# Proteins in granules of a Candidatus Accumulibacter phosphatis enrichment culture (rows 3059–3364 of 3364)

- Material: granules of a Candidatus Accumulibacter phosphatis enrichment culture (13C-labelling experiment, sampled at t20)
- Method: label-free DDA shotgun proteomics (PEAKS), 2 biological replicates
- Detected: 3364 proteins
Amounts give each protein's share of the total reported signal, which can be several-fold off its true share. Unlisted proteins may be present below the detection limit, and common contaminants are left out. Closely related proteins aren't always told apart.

- EANHIALB_65767 (hypothetical protein)  0.87 ppm, seen in 1 of 2
- EANHIALB_65869 (hypothetical protein)  0.87 ppm, seen in 1 of 2
- EANHIALB_02463 (Tol-Pal system protein TolB)  0.86 ppm
- EANHIALB_25828 (hypothetical protein)  0.86 ppm, seen in 1 of 2
- EANHIALB_69231 (50S ribosomal protein L2)  0.86 ppm, seen in 1 of 2
- EANHIALB_145254 (50S ribosomal protein L2)  0.86 ppm, seen in 1 of 2
- EANHIALB_10456 (Porphobilinogen deaminase)  0.86 ppm
- EANHIALB_01324 (hypothetical protein)  0.86 ppm, seen in 1 of 2
- EANHIALB_03140 (Response regulator PleD)  0.86 ppm, seen in 1 of 2
- EANHIALB_05460 (Porin Omp2b)  0.86 ppm, seen in 1 of 2
- EANHIALB_05461 (Porin Omp2b)  0.86 ppm, seen in 1 of 2
- EANHIALB_10899 (hypothetical protein)  0.85 ppm
- EANHIALB_66322 (50S ribosomal protein L14)  0.85 ppm
- EANHIALB_15022 (50S ribosomal protein L14)  0.85 ppm
- EANHIALB_04744 (Chromosome partition protein Smc)  0.85 ppm, seen in 1 of 2
- EANHIALB_04884 (PhoH-like protein)  0.85 ppm, seen in 1 of 2
- EANHIALB_33858 (60 kDa chaperonin 1)  0.85 ppm, seen in 1 of 2
- EANHIALB_10003 (Cystathionine gamma-lyase)  0.84 ppm
- EANHIALB_03682 (Aspartate--tRNA(Asp/Asn) ligase)  0.83 ppm, seen in 1 of 2
- EANHIALB_07666 (Acetylornithine aminotransferase)  0.83 ppm, seen in 1 of 2
- EANHIALB_00550 (ATP-dependent Clp protease proteolytic subunit)  0.82 ppm, seen in 1 of 2
- EANHIALB_05850 (Ribose-phosphate pyrophosphokinase)  0.82 ppm, seen in 1 of 2
- EANHIALB_08321 (Protein IscX)  0.82 ppm, seen in 1 of 2
- EANHIALB_00146 (RNase adapter protein RapZ)  0.82 ppm, seen in 1 of 2
- EANHIALB_33134 (Magnesium transporter MgtE)  0.81 ppm, seen in 1 of 2
- EANHIALB_03420 (Farnesyl diphosphate synthase)  0.81 ppm, seen in 1 of 2
- EANHIALB_09355 (Co-chaperone protein HscB)  0.81 ppm, seen in 1 of 2
- EANHIALB_14631 (D-alanine--D-alanine ligase)  0.79 ppm, seen in 1 of 2
- EANHIALB_06832 (Nitrite reductase)  0.79 ppm, seen in 1 of 2
- EANHIALB_01627 (RNA polymerase-binding transcription factor DksA)  0.78 ppm, seen in 1 of 2
- EANHIALB_07244 (Sporulation initiation phosphotransferase F)  0.78 ppm, seen in 1 of 2
- EANHIALB_10405 (hypothetical protein)  0.78 ppm, seen in 1 of 2
- EANHIALB_04079 (Beta-ketoadipyl-CoA thiolase)  0.77 ppm, seen in 1 of 2
- EANHIALB_10838 (tRNA 5-methylaminomethyl-2-thiouridine biosynthesis bifunctional protein MnmC)  0.77 ppm, seen in 1 of 2
- EANHIALB_01764 (putative Fe(2+)-trafficking protein)  0.76 ppm, seen in 1 of 2
- EANHIALB_07667 (Ornithine carbamoyltransferase anabolic)  0.76 ppm, seen in 1 of 2
- EANHIALB_40319 (Histidinol-phosphate aminotransferase)  0.76 ppm, seen in 1 of 2
- EANHIALB_07027 (2-methylfumaryl-CoA isomerase)  0.76 ppm, seen in 1 of 2
- EANHIALB_03598 (ATP synthase gamma chain)  0.76 ppm, seen in 1 of 2
- EANHIALB_15519 (Coenzyme A biosynthesis bifunctional protein CoaBC)  0.76 ppm
- EANHIALB_02689 (hypothetical protein)  0.75 ppm, seen in 1 of 2
- EANHIALB_00648 (Macrolide export protein MacA)  0.74 ppm
- EANHIALB_05943 (2-methylcitrate dehydratase)  0.74 ppm
- EANHIALB_18448 (Outer membrane protein A)  0.73 ppm, seen in 1 of 2
- EANHIALB_08723 (Iron-binding protein IscA)  0.73 ppm, seen in 1 of 2
- EANHIALB_04489 (ATP-dependent zinc metalloprotease FtsH)  0.73 ppm
- EANHIALB_09348 (Methylmalonyl-CoA decarboxylase)  0.73 ppm
- EANHIALB_13749 (Aconitate hydratase A)  0.72 ppm, seen in 1 of 2
- EANHIALB_85410 (50S ribosomal protein L2)  0.71 ppm, seen in 1 of 2
- EANHIALB_05075 (hypothetical protein)  0.7 ppm, seen in 1 of 2
- EANHIALB_11029 (Uridylate kinase)  0.7 ppm
- EANHIALB_12227 (UDP-N-acetyl-D-glucosamine 6-dehydrogenase)  0.69 ppm, seen in 1 of 2
- EANHIALB_06865 (putative GST-like protein YibF)  0.69 ppm, seen in 1 of 2
- EANHIALB_13944 (Isoleucine--tRNA ligase)  0.69 ppm, seen in 1 of 2
- EANHIALB_02731 (hypothetical protein)  0.69 ppm, seen in 1 of 2
- EANHIALB_01475 (UDP-N-acetylmuramoyl-L-alanyl-D-glutamate--2 6-diaminopimelate ligase)  0.68 ppm, seen in 1 of 2
- EANHIALB_26980 (Peptidyl-lysine N-acetyltransferase Pat)  0.67 ppm, seen in 1 of 2
- EANHIALB_05768 (Stringent starvation protein A)  0.67 ppm, seen in 1 of 2
- EANHIALB_33430 (hypothetical protein)  0.66 ppm, seen in 1 of 2
- EANHIALB_10529 (Signal peptidase I)  0.66 ppm, seen in 1 of 2
- EANHIALB_17956 (hypothetical protein)  0.66 ppm, seen in 1 of 2
- EANHIALB_111552 (Ribose-phosphate pyrophosphokinase)  0.65 ppm, seen in 1 of 2
- EANHIALB_01702 (Enoyl-[acyl-carrier-protein] reductase)  0.65 ppm, seen in 1 of 2
- EANHIALB_01229 (hypothetical protein)  0.65 ppm
- EANHIALB_25936 (Glutamate-pyruvate aminotransferase AlaC)  0.65 ppm, seen in 1 of 2
- EANHIALB_04039 (Outer membrane protein TolC)  0.64 ppm, seen in 1 of 2
- EANHIALB_14515 (hypothetical protein)  0.64 ppm, seen in 1 of 2
- EANHIALB_04997 (DNA-directed RNA polymerase subunit alpha)  0.64 ppm, seen in 1 of 2
- EANHIALB_05003 (50S ribosomal protein L15)  0.64 ppm, seen in 1 of 2
- EANHIALB_10648 (Transcriptional regulatory protein tctD)  0.64 ppm, seen in 1 of 2
- EANHIALB_08854 (NADPH-dependent curcumin reductase)  0.63 ppm, seen in 1 of 2
- EANHIALB_29909 (NADPH-dependent curcumin reductase)  0.63 ppm, seen in 1 of 2
- EANHIALB_01759 (Signal recognition particle receptor FtsY)  0.63 ppm, seen in 1 of 2
- EANHIALB_10357 (Signal recognition particle receptor FtsY)  0.63 ppm, seen in 1 of 2
- EANHIALB_02506 (Fused isobutyryl-CoA mutase)  0.63 ppm, seen in 1 of 2
- EANHIALB_04742 (DNA ligase)  0.62 ppm, seen in 1 of 2
- EANHIALB_11095 (Aminomethyltransferase)  0.62 ppm
- EANHIALB_10863 (Elongation factor G)  0.62 ppm, seen in 1 of 2
- EANHIALB_07934 (hypothetical protein)  0.61 ppm, seen in 1 of 2
- EANHIALB_05017 (50S ribosomal protein L22)  0.61 ppm, seen in 1 of 2
- EANHIALB_06909 (Multidrug resistance protein MexB)  0.61 ppm
- EANHIALB_00771 (Type 3 secretion system secretin)  0.61 ppm
- EANHIALB_10923 (Transketolase 1)  0.6 ppm
- EANHIALB_02820 (3-isopropylmalate dehydrogenase)  0.6 ppm, seen in 1 of 2
- EANHIALB_20912 (LL-diaminopimelate aminotransferase)  0.6 ppm, seen in 1 of 2
- EANHIALB_06537 (Anthranilate synthase component 1)  0.6 ppm, seen in 1 of 2
- EANHIALB_31128 (Glutamine transport ATP-binding protein GlnQ)  0.6 ppm, seen in 1 of 2
- EANHIALB_29157 (Adenosylhomocysteinase)  0.59 ppm, seen in 1 of 2
- EANHIALB_04227 (hypothetical protein)  0.59 ppm, seen in 1 of 2
- EANHIALB_03161 (High-affinity branched-chain amino acid transport ATP-binding protein LivF)  0.59 ppm, seen in 1 of 2
- EANHIALB_16362 (Phosphatase NudJ)  0.59 ppm
- EANHIALB_17551 (hypothetical protein)  0.59 ppm, seen in 1 of 2
- EANHIALB_00473 (hypothetical protein)  0.58 ppm, seen in 1 of 2
- EANHIALB_06299 (Cytochrome c-551)  0.57 ppm, seen in 1 of 2
- EANHIALB_46963 (hypothetical protein)  0.57 ppm, seen in 1 of 2
- EANHIALB_17008 (30S ribosomal protein S7)  0.56 ppm, seen in 1 of 2
- EANHIALB_19205 (putative FAD-linked oxidoreductase)  0.56 ppm, seen in 1 of 2
- EANHIALB_01407 (Ribosome-binding ATPase YchF)  0.54 ppm, seen in 1 of 2
- EANHIALB_22172 (Ammonia monooxygenase gamma subunit)  0.54 ppm, seen in 1 of 2
- EANHIALB_11017 (Chromosome partition protein Smc)  0.54 ppm, seen in 1 of 2
- EANHIALB_77299 (30S ribosomal protein S2)  0.52 ppm
- EANHIALB_01567 (Acetolactate synthase isozyme 3 large subunit)  0.52 ppm, seen in 1 of 2
- EANHIALB_02896 (Regulatory protein AtoC)  0.52 ppm, seen in 1 of 2
- EANHIALB_28483 (hypothetical protein)  0.52 ppm, seen in 1 of 2
- EANHIALB_43231 (Cysteine desulfurase IscS)  0.51 ppm
- EANHIALB_20335 (L-methionine gamma-lyase)  0.51 ppm, seen in 1 of 2
- EANHIALB_00784 (Cyclic di-GMP phosphodiesterase)  0.51 ppm, seen in 1 of 2
- EANHIALB_05692 (putative acrylyl-CoA reductase AcuI)  0.51 ppm
- EANHIALB_13275 (Potassium binding protein Kbp)  0.5 ppm, seen in 1 of 2
- EANHIALB_02493 (Deaminated glutathione amidase)  0.49 ppm, seen in 1 of 2
- EANHIALB_41973 (NADH-quinone oxidoreductase chain 5)  0.49 ppm
- EANHIALB_28826 (Argininosuccinate lyase)  0.49 ppm, seen in 1 of 2
- EANHIALB_02369 (Copper-transporting P-type ATPase)  0.49 ppm
- EANHIALB_01190 (Zinc transport protein ZntB)  0.49 ppm, seen in 1 of 2
- EANHIALB_60030 (Zinc transport protein ZntB)  0.49 ppm, seen in 1 of 2
- EANHIALB_05765 (Ubiquinol-cytochrome c reductase iron-sulfur subunit)  0.49 ppm, seen in 1 of 2
- EANHIALB_16635 (hypothetical protein)  0.49 ppm, seen in 1 of 2
- EANHIALB_11581 (Response regulator PleD)  0.49 ppm
- EANHIALB_15703 (Proline--tRNA ligase)  0.47 ppm, seen in 1 of 2
- EANHIALB_22226 (hypothetical protein)  0.47 ppm, seen in 1 of 2
- EANHIALB_19969 (Glutamate synthase)  0.46 ppm, seen in 1 of 2
- EANHIALB_06553 (Thiazole synthase)  0.45 ppm, seen in 1 of 2
- EANHIALB_03923 (hypothetical protein)  0.45 ppm, seen in 1 of 2
- EANHIALB_08115 (Acetolactate synthase isozyme 1 large subunit)  0.45 ppm
- EANHIALB_02610 (hypothetical protein)  0.45 ppm
- EANHIALB_84301 (Metalloprotease PmbA)  0.44 ppm, seen in 1 of 2
- EANHIALB_01825 (Protein translocase subunit SecA)  0.44 ppm, seen in 1 of 2
- EANHIALB_00938 (Iron-sulfur cluster insertion protein ErpA)  0.44 ppm, seen in 1 of 2
- EANHIALB_03421 (1-deoxy-D-xylulose-5-phosphate synthase)  0.43 ppm, seen in 1 of 2
- EANHIALB_04696 (hypothetical protein)  0.43 ppm, seen in 1 of 2
- EANHIALB_00569 (hypothetical protein)  0.43 ppm
- EANHIALB_01520 (4-hydroxy-tetrahydrodipicolinate reductase)  0.43 ppm, seen in 1 of 2
- EANHIALB_18963 (hypothetical protein)  0.43 ppm, seen in 1 of 2
- EANHIALB_22450 (hypothetical protein)  0.42 ppm, seen in 1 of 2
- EANHIALB_01187 (hypothetical protein)  0.42 ppm
- EANHIALB_30125 (Putative monooxygenase)  0.42 ppm, seen in 1 of 2
- EANHIALB_01328 (Urease accessory protein UreG)  0.41 ppm, seen in 1 of 2
- EANHIALB_09871 (Urease accessory protein UreG)  0.41 ppm, seen in 1 of 2
- EANHIALB_07986 (hypothetical protein)  0.41 ppm, seen in 1 of 2
- EANHIALB_15942 (Aspartokinase)  0.41 ppm, seen in 1 of 2
- EANHIALB_01321 (UDP-2 3-diacetamido-2 3-dideoxy-D-glucuronate 2-epimerase)  0.41 ppm, seen in 1 of 2
- EANHIALB_00814 (Ribulose bisphosphate carboxylase)  0.41 ppm, seen in 1 of 2
- EANHIALB_03494 (Ribonuclease R)  0.41 ppm, seen in 1 of 2
- EANHIALB_13444 (hypothetical protein)  0.41 ppm, seen in 1 of 2
- EANHIALB_05743 (1 4-alpha-glucan branching enzyme GlgB)  0.41 ppm, seen in 1 of 2
- EANHIALB_05154 (Penicillin-binding protein 1A)  0.41 ppm, seen in 1 of 2
- EANHIALB_05746 (Glucosamine kinase)  0.4 ppm, seen in 1 of 2
- EANHIALB_00145 (Hippurate hydrolase)  0.4 ppm
- EANHIALB_16891 (hypothetical protein)  0.39 ppm, seen in 1 of 2
- EANHIALB_00931 (Phosphoribosylformylglycinamidine cyclo-ligase)  0.39 ppm, seen in 1 of 2
- EANHIALB_20106 (Glutamate-pyruvate aminotransferase AlaA)  0.39 ppm, seen in 1 of 2
- EANHIALB_15974 (hypothetical protein)  0.39 ppm, seen in 1 of 2
- EANHIALB_07754 (Flagellar P-ring protein)  0.39 ppm, seen in 1 of 2
- EANHIALB_14652 (NAD-dependent methanol dehydrogenase)  0.38 ppm, seen in 1 of 2
- EANHIALB_06229 (putative 3-hydroxyacyl-CoA dehydrogenase)  0.37 ppm, seen in 1 of 2
- EANHIALB_01771 (Iron-sulfur cluster carrier protein)  0.37 ppm
- EANHIALB_10399 (hypothetical protein)  0.36 ppm, seen in 1 of 2
- EANHIALB_25899 (Dihydrolipoyl dehydrogenase)  0.36 ppm, seen in 1 of 2
- EANHIALB_00131 (Methylmalonyl-CoA carboxyltransferase 12S subunit)  0.35 ppm, seen in 1 of 2
- EANHIALB_40710 (Aldo-keto reductase IolS)  0.35 ppm, seen in 1 of 2
- EANHIALB_03044 (UDP-N-acetylglucosamine 1-carboxyvinyltransferase)  0.35 ppm, seen in 1 of 2
- EANHIALB_46411 (Citrate synthase)  0.35 ppm, seen in 1 of 2
- EANHIALB_06555 (Recombination-associated protein RdgC)  0.34 ppm, seen in 1 of 2
- EANHIALB_01099 (hypothetical protein)  0.34 ppm
- EANHIALB_12214 (NAD-reducing hydrogenase HoxS subunit alpha)  0.33 ppm
- EANHIALB_06821 (hypothetical protein)  0.33 ppm, seen in 1 of 2
- EANHIALB_07454 (3-isopropylmalate dehydratase small subunit 1)  0.33 ppm
- EANHIALB_01901 (Transcriptional regulatory protein PmpR)  0.32 ppm, seen in 1 of 2
- EANHIALB_09367 (hypothetical protein)  0.32 ppm, seen in 1 of 2
- EANHIALB_18528 (50S ribosomal protein L20)  0.32 ppm, seen in 1 of 2
- EANHIALB_114664 (hypothetical protein)  0.31 ppm, seen in 1 of 2
- EANHIALB_03143 (Sensor histidine kinase RcsC)  0.3 ppm, seen in 1 of 2
- EANHIALB_07940 (hypothetical protein)  0.3 ppm, seen in 1 of 2
- EANHIALB_70041 (Glyceraldehyde-3-phosphate dehydrogenase A)  0.3 ppm
- EANHIALB_28316 (S-adenosylmethionine synthase)  0.3 ppm
- EANHIALB_147226 (NAD(P) transhydrogenase subunit beta)  0.29 ppm, seen in 1 of 2
- EANHIALB_101204 (60 kDa chaperonin)  0.29 ppm, seen in 1 of 2
- EANHIALB_38780 (Fructose-bisphosphate aldolase class 1)  0.29 ppm, seen in 1 of 2
- EANHIALB_08500 (hypothetical protein)  0.29 ppm, seen in 1 of 2
- EANHIALB_37677 (RNA polymerase sigma factor RpoD)  0.28 ppm, seen in 1 of 2
- EANHIALB_62417 (Phosphoserine aminotransferase)  0.28 ppm, seen in 1 of 2
- EANHIALB_80470 (Transcription termination/antitermination protein NusG)  0.28 ppm, seen in 1 of 2
- EANHIALB_00235 (Formyltetrahydrofolate deformylase)  0.28 ppm, seen in 1 of 2
- EANHIALB_09689 (hypothetical protein)  0.27 ppm, seen in 1 of 2
- EANHIALB_15003 (Quinone oxidoreductase 1)  0.27 ppm, seen in 1 of 2
- EANHIALB_25952 (Fumarate reductase iron-sulfur subunit)  0.27 ppm, seen in 1 of 2
- EANHIALB_38847 (Cytochrome c4)  0.26 ppm, seen in 1 of 2
- EANHIALB_20538 (hypothetical protein)  0.26 ppm, seen in 1 of 2
- EANHIALB_34239 (Starch-binding protein SusD)  0.26 ppm, seen in 1 of 2
- EANHIALB_20504 (hypothetical protein)  0.25 ppm, seen in 1 of 2
- EANHIALB_21730 (putative ABC transporter ATP-binding protein)  0.25 ppm, seen in 1 of 2
- EANHIALB_10205 (Acetyl-coenzyme A carboxylase carboxyl transferase subunit alpha)  0.25 ppm
- EANHIALB_15596 (Septum site-determining protein MinD)  0.25 ppm, seen in 1 of 2
- EANHIALB_09815 (Iron uptake protein A1)  0.25 ppm
- EANHIALB_25107 (Polyribonucleotide nucleotidyltransferase)  0.25 ppm, seen in 1 of 2
- EANHIALB_08236 (4-hydroxy-3-methylbut-2-en-1-yl diphosphate synthase (flavodoxin))  0.24 ppm, seen in 1 of 2
- EANHIALB_06928 (hypothetical protein)  0.24 ppm, seen in 1 of 2
- EANHIALB_01000 (Bifunctional protein PutA)  0.24 ppm, seen in 1 of 2
- EANHIALB_00585 (hypothetical protein)  0.24 ppm, seen in 1 of 2
- EANHIALB_08290 (hypothetical protein)  0.23 ppm
- EANHIALB_18920 (Methionine--tRNA ligase)  0.23 ppm, seen in 1 of 2
- EANHIALB_78084 (Isocitrate dehydrogenase)  0.22 ppm
- EANHIALB_08265 (putative chromosome-partitioning protein ParB)  0.22 ppm, seen in 1 of 2
- EANHIALB_42418 (Inosine-5'-monophosphate dehydrogenase)  0.22 ppm, seen in 1 of 2
- EANHIALB_55168 (hypothetical protein)  0.22 ppm, seen in 1 of 2
- EANHIALB_24454 (hypothetical protein)  0.22 ppm, seen in 1 of 2
- EANHIALB_06302 (Regulator of RpoS)  0.22 ppm, seen in 1 of 2
- EANHIALB_08320 (hypothetical protein)  0.22 ppm, seen in 1 of 2
- EANHIALB_09783 (hypothetical protein)  0.22 ppm, seen in 1 of 2
- EANHIALB_03694 (Glutaredoxin 3)  0.22 ppm, seen in 1 of 2
- EANHIALB_22133 (hypothetical protein)  0.21 ppm, seen in 1 of 2
- EANHIALB_13434 (hypothetical protein)  0.21 ppm
- EANHIALB_53263 (Fumarate reductase iron-sulfur subunit)  0.21 ppm
- EANHIALB_09721 (hypothetical protein)  0.21 ppm
- EANHIALB_04349 (hypothetical protein)  0.21 ppm, seen in 1 of 2
- EANHIALB_68179 (S-adenosylmethionine synthase)  0.21 ppm, seen in 1 of 2
- EANHIALB_06820 (Nitrogen regulatory protein P-II)  0.21 ppm, seen in 1 of 2
- EANHIALB_28627 (hypothetical protein)  0.2 ppm, seen in 1 of 2
- EANHIALB_06956 (Methylmalonyl-CoA carboxyltransferase 12S subunit)  0.2 ppm, seen in 1 of 2
- EANHIALB_43554 (hypothetical protein)  0.2 ppm, seen in 1 of 2
- EANHIALB_10109 (hypothetical protein)  0.19 ppm, seen in 1 of 2
- EANHIALB_13266 (putative FAD-linked oxidoreductase)  0.19 ppm, seen in 1 of 2
- EANHIALB_48932 (Anaerobic nitric oxide reductase transcription regulator NorR)  0.19 ppm, seen in 1 of 2
- EANHIALB_09536 (Periplasmic serine endoprotease DegP)  0.19 ppm
- EANHIALB_17847 (2-dehydro-3-deoxyphosphooctonate aldolase)  0.18 ppm, seen in 1 of 2
- EANHIALB_03372 (Tyrosine--tRNA ligase)  0.18 ppm, seen in 1 of 2
- EANHIALB_04407 (hypothetical protein)  0.18 ppm
- EANHIALB_85974 (General stress protein 16U)  0.18 ppm, seen in 1 of 2
- EANHIALB_05300 (Methylthioribose-1-phosphate isomerase)  0.18 ppm, seen in 1 of 2
- EANHIALB_42591 (Twitching mobility protein)  0.18 ppm, seen in 1 of 2
- EANHIALB_14461 (Translation initiation factor IF-2)  0.17 ppm, seen in 1 of 2
- EANHIALB_08124 (Acetylglutamate kinase)  0.17 ppm, seen in 1 of 2
- EANHIALB_03677 (Acetylglutamate kinase)  0.17 ppm, seen in 1 of 2
- EANHIALB_27904 (Malate dehydrogenase)  0.17 ppm, seen in 1 of 2
- EANHIALB_08730 (Inositol-1-monophosphatase)  0.17 ppm, seen in 1 of 2
- EANHIALB_16868 (Peptidyl-prolyl cis-trans isomerase D)  0.17 ppm, seen in 1 of 2
- EANHIALB_24658 (Copper-sensing transcriptional repressor CsoR)  0.16 ppm, seen in 1 of 2
- EANHIALB_07788 (NADH-quinone oxidoreductase subunit F)  0.16 ppm, seen in 1 of 2
- EANHIALB_04437 (ADP-L-glycero-D-manno-heptose-6-epimerase)  0.16 ppm, seen in 1 of 2
- EANHIALB_03586 (Alkyl hydroperoxide reductase subunit F)  0.16 ppm, seen in 1 of 2
- EANHIALB_00706 (Metalloprotease PmbA)  0.16 ppm, seen in 1 of 2
- EANHIALB_100999 (Beta-ketothiolase BktB)  0.16 ppm, seen in 1 of 2
- EANHIALB_15585 (Carbamoyl-phosphate synthase large chain)  0.15 ppm, seen in 1 of 2
- EANHIALB_07001 (hypothetical protein)  0.15 ppm, seen in 1 of 2
- EANHIALB_25281 (Phosphoribosyl isomerase A)  0.15 ppm, seen in 1 of 2
- EANHIALB_08228 (Modulator of FtsH protease HflC)  0.14 ppm
- EANHIALB_01094 (Cystathionine beta-lyase PatB)  0.14 ppm, seen in 1 of 2
- EANHIALB_07681 (Ribonuclease PH)  0.14 ppm, seen in 1 of 2
- EANHIALB_36998 (Succinate dehydrogenase iron-sulfur subunit)  0.14 ppm, seen in 1 of 2
- EANHIALB_92361 (Citrate synthase 1)  0.14 ppm, seen in 1 of 2
- EANHIALB_03935 (cAMP-activated global transcriptional regulator CRP)  0.13 ppm, seen in 1 of 2
- EANHIALB_11317 (Electron transfer flavoprotein-ubiquinone oxidoreductase)  0.13 ppm, seen in 1 of 2
- EANHIALB_27801 (Glycogen operon protein GlgX)  0.13 ppm, seen in 1 of 2
- EANHIALB_25862 (Metalloprotease PmbA)  0.13 ppm, seen in 1 of 2
- EANHIALB_22546 (DNA-directed RNA polymerase subunit beta)  0.13 ppm, seen in 1 of 2
- EANHIALB_04955 (ATP-dependent DNA helicase RecG)  0.12 ppm, seen in 1 of 2
- EANHIALB_05097 (hypothetical protein)  0.12 ppm, seen in 1 of 2
- EANHIALB_12509 (Succinate-semialdehyde dehydrogenase)  0.12 ppm, seen in 1 of 2
- EANHIALB_10826 (hypothetical protein)  0.12 ppm, seen in 1 of 2
- EANHIALB_49748 (Peptidyl-prolyl cis-trans isomerase Mip)  0.12 ppm, seen in 1 of 2
- EANHIALB_06324 (Spermidine/putrescine import ATP-binding protein PotA)  0.11 ppm, seen in 1 of 2
- EANHIALB_05138 (3'-5' exonuclease DinG)  0.11 ppm, seen in 1 of 2
- EANHIALB_69105 (Isocitrate lyase)  0.11 ppm, seen in 1 of 2
- EANHIALB_04590 (L-glutamyl-[BtrI acyl-carrier protein] decarboxylase)  0.11 ppm, seen in 1 of 2
- EANHIALB_00812 (Transketolase 1)  0.11 ppm, seen in 1 of 2
- EANHIALB_02454 (Elongation factor G)  0.11 ppm, seen in 1 of 2
- EANHIALB_01817 (hypothetical protein)  0.1 ppm, seen in 1 of 2
- EANHIALB_02641 (N-acetylmuramate/N-acetylglucosamine kinase)  0.098 ppm
- EANHIALB_03949 (hypothetical protein)  0.098 ppm, seen in 1 of 2
- EANHIALB_03238 (Argininosuccinate lyase)  0.096 ppm, seen in 1 of 2
- EANHIALB_09801 (47 kDa outer membrane protein)  0.095 ppm, seen in 1 of 2
- EANHIALB_10921 (Fructose-1 6-bisphosphatase class 1)  0.095 ppm, seen in 1 of 2
- EANHIALB_01474 (UDP-N-acetylmuramoyl-tripeptide--D-alanyl-D-alanine ligase)  0.094 ppm, seen in 1 of 2
- EANHIALB_11472 (Glycine--tRNA ligase beta subunit)  0.093 ppm, seen in 1 of 2
- EANHIALB_16519 (hypothetical protein)  0.088 ppm, seen in 1 of 2
- EANHIALB_34676 (2 4-dienoyl-CoA reductase)  0.083 ppm, seen in 1 of 2
- EANHIALB_07086 (Histone deacetylase-like amidohydrolase)  0.077 ppm, seen in 1 of 2
- EANHIALB_38936 (hypothetical protein)  0.074 ppm, seen in 1 of 2
- EANHIALB_73278 (NAD(P) transhydrogenase subunit alpha part 1)  0.073 ppm, seen in 1 of 2
- EANHIALB_117047 (Acetyl-coenzyme A synthetase)  0.072 ppm, seen in 1 of 2
- EANHIALB_01239 (Capsule biosynthesis protein CapA)  0.07 ppm, seen in 1 of 2
- EANHIALB_30839 (L-asparaginase 2)  0.069 ppm, seen in 1 of 2
- EANHIALB_01773 (Biodegradative arginine decarboxylase)  0.066 ppm, seen in 1 of 2
- EANHIALB_12689 (Adenosine kinase)  0.063 ppm, seen in 1 of 2
- EANHIALB_05162 (Cyclic di-GMP phosphodiesterase)  0.06 ppm, seen in 1 of 2
- EANHIALB_01396 (3-octaprenyl-4-hydroxybenzoate carboxy-lyase)  0.053 ppm, seen in 1 of 2
- EANHIALB_12489 (3-oxoacyl-[acyl-carrier-protein] synthase 2)  0.053 ppm, seen in 1 of 2
- EANHIALB_24067 (Response regulator rcp1)  0.052 ppm, seen in 1 of 2
- EANHIALB_38615 (50S ribosomal protein L19)  0.046 ppm, seen in 1 of 2
- EANHIALB_05742 (hypothetical protein)  0.045 ppm, seen in 1 of 2
- EANHIALB_42733 (dCTP deaminase)  0.045 ppm, seen in 1 of 2
- EANHIALB_04475 (NADH-quinone oxidoreductase subunit I)  0.042 ppm, seen in 1 of 2
- EANHIALB_03148 (Aspartate carbamoyltransferase)  0.041 ppm, seen in 1 of 2
- EANHIALB_04034 (Bis(5'-nucleosyl)-tetraphosphatase symmetrical)  0.039 ppm, seen in 1 of 2
- EANHIALB_01812 (Protein-export protein SecB)  0.037 ppm, seen in 1 of 2
- EANHIALB_12692 (Biotin carboxylase)  0.037 ppm, seen in 1 of 2
- EANHIALB_18114 (Elongation factor Ts)  0.028 ppm, seen in 1 of 2
- EANHIALB_15627 (hypothetical protein)  0.027 ppm, seen in 1 of 2
- EANHIALB_03279 (Aminopeptidase N)  0.024 ppm, seen in 1 of 2
- EANHIALB_56661 (DNA-binding protein HU-beta)  0.024 ppm, seen in 1 of 2
- EANHIALB_20823 (Long-chain-fatty-acid--CoA ligase FadD13)  0.022 ppm, seen in 1 of 2
- EANHIALB_67613 (30S ribosomal protein S3)  0.021 ppm, seen in 1 of 2
- EANHIALB_14212 (30S ribosomal protein S3)  0.021 ppm, seen in 1 of 2
- EANHIALB_64249 (Nucleoside diphosphate kinase)  0.02 ppm, seen in 1 of 2
- EANHIALB_01855 (putative GTPase)  0.016 ppm, seen in 1 of 2
- EANHIALB_26120 (Phosphoribosylformylglycinamidine synthase)  0.015 ppm, seen in 1 of 2